Caenorhabditis elegans DeHydrogenases, Short chain (C30G12.2) [Q09486]

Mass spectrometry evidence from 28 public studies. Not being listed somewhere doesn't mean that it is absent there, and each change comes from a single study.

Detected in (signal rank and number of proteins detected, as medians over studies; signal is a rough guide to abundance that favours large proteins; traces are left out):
gonad; #340 of 2500 (1 study)
young adult; #510 of 4900 (3 studies, 410 to 2100)
adult worm; #350 of 2100 (1 study)
whole organism; #580 of 4100 (6 studies, 410 to 1000)
whole animal; #760 of 4700 (4 studies, 260 to 1000)
intestine; #540 of 2100 (1 study)
whole body; #850 of 5100 (7 studies, 270 to 2500)
larva; #870 of 3300 (1 study)

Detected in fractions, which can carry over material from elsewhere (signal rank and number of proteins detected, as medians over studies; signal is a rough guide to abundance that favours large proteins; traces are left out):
whole-animal lysate, insoluble fraction; #590 of 2700 (1 study)
whole animal, insoluble fraction; #880 of 3900 (1 study)

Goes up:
whole daf-2(e1370) mutant Caenorhabditis elegans larvae; L3 larvae (exiting dauer) vs dauer larvae: 15× (n=3)
whole adult C. elegans worms; daf-2(e1370) vs wild type, both at day 15 of adulthood: 3.7× (n=4)
whole adult Caenorhabditis elegans worms fed E. coli HT115; adult day 12 vs adult day 2, both control RNAi: 4.9× (n=5)

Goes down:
single whole adult Caenorhabditis elegans worms; adult day 10 vs adult day 1: 18× (n=10)
single whole adult Caenorhabditis elegans worms; adult day 5 vs adult day 1: 2× (n=11)
single whole adult Caenorhabditis elegans worms; adult day 10 vs adult day 5: 8.3× (n=10)
whole L1 larvae of Caenorhabditis elegans (wild type N2); UV-B (60 mJ/cm2, 6 h) vs mock treatment: 2.5× (n=5)
whole L1 larvae of Caenorhabditis elegans lin-52(n771) mutants; UV-B (60 mJ/cm2, 6 h) vs mock treatment: 1.9× (n=5)
polysome fraction of Caenorhabditis elegans; GCN1 mutant vs wild type, young: 2.7× (n=3)
insoluble protein aggregates from Caenorhabditis elegans; day 6 vs day 0, wild type: 7.3× (n=3)
whole adult C. elegans worms; day 5 vs day 1 of adulthood, wild type: 1.8× (n=4)
whole adult C. elegans worms; day 15 vs day 1 of adulthood, wild type: 1.9× (n=4)
whole adult Caenorhabditis elegans worms fed E. coli HT115; tif-1A RNAi vs control RNAi at adult day 12: 4.2× (n=5)
whole adult Caenorhabditis elegans worms fed E. coli HT115; ncl-1 RNAi vs control RNAi at adult day 12: 2.4× (n=5)
whole adult Caenorhabditis elegans npr-8 mutant worms; Pseudomonas aeruginosa PA14 infection vs E. coli OP50 in npr-8 mutant worms: 7.4× (n=5)
whole 4-day-old adult Caenorhabditis elegans EG1285 unc-47p::GFP GABAergic reporter worms; 200 µg/mL silica nanoparticles vs water mock control: 3.4× (n=6)
whole wild-type Caenorhabditis elegans worms grown on E. coli; metformin (100 mM) vs untreated, in wild-type worms: 2.8× (n=3)
1-day-old adult Caenorhabditis elegans sek-1 mutant worms; cisplatin (300 ug/ml, 6 h) vs untreated, in sek-1 mutants: 1.4× (n=4)

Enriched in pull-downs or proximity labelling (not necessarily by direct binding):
GFP-Trap pull-downs from Caenorhabditis elegans; GCN-1 pull-down vs N2 control: quantified only in GCN-1 IP (n=3)
TurboID proximity-labelling pull-downs from adult Caenorhabditis elegans; TurboID::NPP-14 pull-down vs TurboID::PIE-1 3'UTR control: 2.1× (n=3)
anti-GFP immunoprecipitates from Caenorhabditis elegans animals; ENDU-2::EGFP pull-down vs control pull-down: 5.1× (n=2)